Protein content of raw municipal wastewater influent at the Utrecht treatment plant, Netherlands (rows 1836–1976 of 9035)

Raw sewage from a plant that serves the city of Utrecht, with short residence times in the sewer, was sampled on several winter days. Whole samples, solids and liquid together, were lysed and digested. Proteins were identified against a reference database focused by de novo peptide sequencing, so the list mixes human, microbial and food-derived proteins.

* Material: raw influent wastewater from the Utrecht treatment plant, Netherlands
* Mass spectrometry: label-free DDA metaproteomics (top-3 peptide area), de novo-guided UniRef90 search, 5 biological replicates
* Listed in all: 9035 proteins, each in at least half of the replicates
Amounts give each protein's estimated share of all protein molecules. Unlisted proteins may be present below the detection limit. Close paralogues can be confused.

* UniRef100_UPI00191F59A0 – 50S ribosomal protein L24; 89 ppm
* rplX – Large ribosomal subunit protein uL24 from Aeromonas hydrophila; 89 ppm
* UniRef100_UPI0005A90810 – 50S ribosomal protein L24; 89 ppm
* A0A2S5F9D4 – Large ribosomal subunit protein uL24; 89 ppm
* UniRef90_UPI0013144D0D – hypothetical protein; 89 ppm
* glnA – Glutamine synthetase from Pseudomonas leptonychotis; 89 ppm
* ackA2 – Acetate kinase from Arcobacter acticola; 88 ppm
* A0A416YUE6 – Cell wall-binding protein; 88 ppm
* UniRef90_UPI001B342B2B – porin; 88 ppm
* UniRef90_UPI000591675F – phosphoglycerate kinase; 88 ppm
* UniRef90_UPI001CF52817 – pyruvate:ferredoxin (flavodoxin) oxidoreductase; 88 ppm
* pal – Peptidoglycan-associated lipoprotein from Pseudothauera lacus; 88 ppm
* SAMN05444584_1194 – NADH-quinone oxidoreductase subunit F from Acinetobacter apis; 88 ppm
* A0A355TYU2 – ABC transporter substrate-binding protein; 88 ppm
* A0A1V0HQ32 – Chaperonin GroEL; 88 ppm
* A0A2D5N4W9 – Glutamate dehydrogenase; 88 ppm
* A0A494T552 – Cytochrome c domain-containing protein; 88 ppm
* A0A9E0A6X6 – Carbonic anhydrase; 88 ppm
* rplF – Large ribosomal subunit protein uL6 from Segatella copri; 87 ppm
* A0A1U9JNA0 – Phasin; 87 ppm
* UniRef90_UPI00307C51CB – cellulose-binding protein CttA-related protein; 87 ppm
* ANXA1 – Annexin A1 from Homo sapiens; 87 ppm
* A0A4D5RAG0 – Annexin from Homo sapiens; 87 ppm
* A0A1V3RS94 – Phasin (PHA-granule associated protein); 87 ppm
* PREVCOP_06089 – TonB-linked outer membrane protein SusC/RagA family from Segatella copri; 87 ppm
* pflB – Formate acetyltransferase from Streptococcus suis; 87 ppm
* UniRef90_UPI0025BFCF62 – molecular chaperone DnaK; 87 ppm
* rpoC – DNA-directed RNA polymerase subunit beta' from Cerasibacillus quisquiliarum; 87 ppm
* UniRef90_UPI0021B19AAE – flagellar hook-basal body complex protein; 86 ppm
* UniRef90_UPI0003B3E5AD – hypothetical protein; 86 ppm
* SAMN05660299_00612 – S-layer homology domain-containing protein from Megasphaera paucivorans; 86 ppm
* thlA1 – Acetyl-CoA acetyltransferase from Butyrivibrio proteoclasticus; 86 ppm
* rplM – Large ribosomal subunit protein uL13 from Flavobacterium psychrophilum; 86 ppm
* A0A3C0IIW5 – Dockerin domain-containing protein; 86 ppm
* nosZ – Nitrous-oxide reductase from Cupriavidus pauculus; 86 ppm
* A0A3R6TKL5 – Flagellin; 86 ppm
* A0A7L8V5Q3 – DNA-directed RNA polymerase subunit beta'; 86 ppm
* rplX – Large ribosomal subunit protein uL24 from Halarcobacter anaerophilus; 85 ppm
* sodB – Superoxide dismutase from Psychrobacter arcticus; 85 ppm
* gno_2 – Gluconate 5-dehydrogenase from Streptococcus merionis; 85 ppm
* UniRef90_UPI00216B4CB3 – SusC/RagA family TonB-linked outer membrane protein; 85 ppm
* DW193_12970 – SusC/RagA family TonB-linked outer membrane protein from Phocaeicola vulgatus; 85 ppm
* A0A1I0P8P4 – Chaperonin GroEL; 85 ppm
* Q767_12730 – Cell envelope biogenesis protein OmpA from Flavobacterium enshiense; 85 ppm
* UniRef90_UPI001EDA6AFE – 50S ribosomal protein L1; 85 ppm
* A0A085FQJ2 – Large ribosomal subunit protein uL1; 85 ppm
* F2DEP7 – Fatty acid synthase from Hordeum vulgare; 85 ppm
* M622_02235 – Nitrite reductase from Thauera terpenica; 85 ppm
* A0A1C6BVK1 – Maltose-binding periplasmic proteins/domains; 85 ppm
* Tmz1t_1069 – Porin Gram-negative type from Thauera aminoaromatica; 85 ppm
* UniRef90_UPI0026EB2DDD – flagellin; 85 ppm
* AACT_2822 – TRAP transporter substrate binding protein TAXI family from Arcobacter acticola; 85 ppm
* porA – Pyruvate:ferredoxin oxidoreductase from Roseburia faecis; 85 ppm
* UniRef90_UPI0000110503; 85 ppm
* A0A9E0DPT7 – Phosphate-binding protein; 85 ppm
* Q9XHP0 – 11S globulin seed storage protein 2 from Sesamum indicum; 84 ppm
* D3ICY2 – Pyruvate:ferredoxin (Flavodoxin) oxidoreductase; 84 ppm
* nuoH – NADH-quinone oxidoreductase subunit H from Alkanindiges hydrocarboniclasticus; 84 ppm
* prs – Ribose-phosphate pyrophosphokinase from Malaciobacter halophilus; 84 ppm
* CJ671_04925 – DEAD/DEAH box helicase from Aliarcobacter cryaerophilus; 84 ppm
* R6BDX4 – Solute-binding protein family 5 domain-containing protein; 84 ppm
* SAMN02746066_02259 – Carbohydrate ABC transporter substrate-binding protein CUT1 family from Anaerosporobacter mobilis; 84 ppm
* HNQ70_001904 – Elongation factor Tu from Quisquiliibacterium transsilvanicum; 84 ppm
* rpsM – Small ribosomal subunit protein uS13 from Aeromonas hydrophila; 84 ppm
* A0A2G2HBQ4 – ATP synthase epsilon chain; 84 ppm
* atpC – ATP synthase epsilon chain from Malaciobacter marinus; 84 ppm
* UniRef90_UPI000EF4A61D – ATP synthase F1 subunit epsilon; 84 ppm
* F7D42_03175 – Hemin receptor from Segatella copri; 84 ppm
* A0A1U9JL60 – Porin domain-containing protein; 84 ppm
* A0A1Y0MT19 – Triosephosphate isomerase; 84 ppm
* A0A373M6V6 – Flagellin; 84 ppm
* rpiB – Ribose 5-phosphate isomerase B from Segatella copri; 84 ppm
* UniRef100_UPI000E4A075B – RagB/SusD family nutrient uptake outer membrane protein; 83 ppm
* UniRef100_UPI002670A1D8 – RagB/SusD family nutrient uptake outer membrane protein; 83 ppm
* UniRef100_UPI001898F523 – RagB/SusD family nutrient uptake outer membrane protein; 83 ppm
* DW105_09575 – RagB/SusD domain-containing protein from Phocaeicola vulgatus; 83 ppm
* C800_02205 – RagB/SusD domain-containing protein from Phocaeicola vulgatus; 83 ppm
* DWX04_01230 – RagB/SusD family nutrient uptake outer membrane protein from Phocaeicola vulgatus; 83 ppm
* A0A7Y0YJB5 – RagB/SusD family nutrient uptake outer membrane protein; 83 ppm
* GAY79_06415 – RagB/SusD family nutrient uptake outer membrane protein from Phocaeicola vulgatus; 83 ppm
* rpsM – Small ribosomal subunit protein uS13 from Bacteroides coprosuis; 83 ppm
* rpsT – Small ribosomal subunit protein bS20 from Arcobacter caeni; 83 ppm
* rpsD – Small ribosomal subunit protein uS4 from Acinetobacter baylyi; 83 ppm
* A0A2H2YSQ7 – Nitrite reductase; 83 ppm
* FLB_26050 – Periplasmic chaperone from Flavobacterium succinicans; 83 ppm
* A0A1Q9K0U1 – PTS mannose family transporter subunit IID; 83 ppm
* ANACAC_03620 – PTS system mannose/fructose/sorbose family IID component from Anaerostipes caccae; 83 ppm
* A0A1Q9JVL3 – PTS mannose family transporter subunit IID; 83 ppm
* omp48 – Outer membrane protein from Aeromonas hydrophila; 83 ppm
* pfkA – ATP-dependent 6-phosphofructokinase from Trichococcus ilyis; 83 ppm
* UniRef90_UPI00261FF7CE – phosphoribosylaminoimidazolecarboxamide formyltransferase; 83 ppm
* UniRef90_UPI0025E9770C – phosphoribosylaminoimidazolecarboxamide formyltransferase; 83 ppm
* A0A413QXH6 – Phosphoribosylaminoimidazolecarboxamide formyltransferase; 83 ppm
* A0A3D1H026 – SusE outer membrane protein domain-containing protein; 83 ppm
* F7D25_01385 – TonB-dependent receptor from Segatella copri; 83 ppm
* A0A349W9M3 – Porin domain-containing protein; 83 ppm
* LOC105165645 – Legumin B-like from Sesamum indicum; 82 ppm
* UniRef100_UPI000D021860 – chaperonin GroEL; 82 ppm
* fabG – 3-oxoacyl-[acyl-carrier-protein] reductase from Segatella copri; 82 ppm
* tufB – Elongation factor Tu from Lactococcus termiticola; 82 ppm
* UniRef90_UPI0013D4E19E – triose-phosphate isomerase; 82 ppm
* UniRef90_UPI0006232AB4 – hypothetical protein; 82 ppm
* CK820_G0041666 – CELA3B isoform 1 from Pan troglodytes; 82 ppm
* RJG54_09140 – Superoxide dismutase from Arcobacter sp. AZ-2023; 82 ppm
* UniRef100_UPI0021B4BAB0 – superoxide dismutase; 82 ppm
* UniRef100_UPI00082650E3 – superoxide dismutase; 82 ppm
* UniRef100_UPI0008259072 – superoxide dismutase; 82 ppm
* UniRef100_UPI00082DBC12 – superoxide dismutase; 82 ppm
* UniRef100_UPI0021B66EFC – superoxide dismutase; 82 ppm
* UniRef100_UPI0021B45531 – superoxide dismutase; 82 ppm
* CJ669_01835 – Superoxide dismutase from Aliarcobacter cryaerophilus; 82 ppm
* UniRef100_UPI00082E549F – superoxide dismutase; 82 ppm
* UniRef100_UPI0021B1AD86 – superoxide dismutase; 82 ppm
* UniRef100_UPI0021B5D82B – superoxide dismutase; 82 ppm
* UniRef100_UPI0021B5DC11 – superoxide dismutase; 82 ppm
* UniRef100_UPI0022E4A4CF – catalase; 82 ppm
* katA – Catalase from Aeromonas veronii; 82 ppm
* A0A3D2YHM1 – NADP-specific glutamate dehydrogenase; 82 ppm
* A0A7V6JI40 – Large ribosomal subunit protein uL11; 82 ppm
* UniRef90_UPI001A9AE20A – flagellin; 82 ppm
* A0A9E0JND2 – DUF4214 domain-containing protein; 82 ppm
* UniRef90_UPI001357A03B – formate--tetrahydrofolate ligase; 82 ppm
* A0A349PXE9 – SLH domain-containing protein; 82 ppm
* slyD – Peptidyl-prolyl cis-trans isomerase from Aliarcobacter butzleri; 81 ppm
* AF80_01345 – Peptidyl-prolyl cis-trans isomerase from Aliarcobacter butzleri; 81 ppm
* AA20_03120 – Peptidyl-prolyl cis-trans isomerase from Aliarcobacter butzleri; 81 ppm
* UniRef100_UPI001260B9C0 – peptidylprolyl isomerase; 81 ppm
* UniRef100_UPI001919C842 – peptidylprolyl isomerase; 81 ppm
* AF77_07095 – Peptidyl-prolyl cis-trans isomerase from Aliarcobacter butzleri; 81 ppm
* A0A837JIK9 – Peptidyl-prolyl cis-trans isomerase; 81 ppm
* UniRef100_UPI001EDFFFA7 – peptidylprolyl isomerase; 81 ppm
* UniRef100_UPI001260D789 – peptidylprolyl isomerase; 81 ppm
* UniRef100_UPI0021B19538 – peptidylprolyl isomerase; 81 ppm
* AF76_08840 – Peptidyl-prolyl cis-trans isomerase from Aliarcobacter butzleri; 81 ppm
* UniRef100_UPI0021B6B8E6 – peptidylprolyl isomerase; 81 ppm
* UniRef100_UPI00125FBF78 – peptidylprolyl isomerase; 81 ppm
* tuf – Elongation factor Tu from Subdoligranulum variabile; 81 ppm
* A0A6N0L9I1 – Ribonuclease E; 81 ppm
* UniRef90_UPI0015D3CF15 – Rne/Rng family ribonuclease; 81 ppm
* EXZ61_13100 – Branched-chain amino acid ABC transporter substrate-binding protein from Rhodoferax aquaticus; 81 ppm
* HLH11_02395 – Trimeric autotransporter adhesin YadA-like C-terminal membrane anchor domain-containing protein from Acinetobacter terrae; 81 ppm